**Bacteroides thetaiotaomicron DUF4988 domain-containing protein (BT_1502) [Q8A7M2]**

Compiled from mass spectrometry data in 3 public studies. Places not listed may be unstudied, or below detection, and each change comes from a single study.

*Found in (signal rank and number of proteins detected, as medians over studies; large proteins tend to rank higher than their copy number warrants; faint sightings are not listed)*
  cultured cells	#1000 of 2200 (1 study)

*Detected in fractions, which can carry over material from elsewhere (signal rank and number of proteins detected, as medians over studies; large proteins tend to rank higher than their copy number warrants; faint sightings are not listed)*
  cultured cells, outer membrane vesicles	#110 of 760 (1 study)
  cultured cells, membranes	#500 of 3200 (1 study)

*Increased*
  outer membrane vesicles from cultures of Bacteroides thetaiotaomicron VPI-5482 | glucose-6-phosphate dehydrogenase (BT1221) deletion vs wild type | 1.7-fold (n=5)
  whole cells of Bacteroides thetaiotaomicron VPI-5482 | rokA (glucokinase) deletion vs wild type | 4.6-fold (n=5)
  whole cells of Bacteroides thetaiotaomicron VPI-5482 | rokA deletion in ppGpp0 background vs ppGpp0 alone | 2-fold (n=6)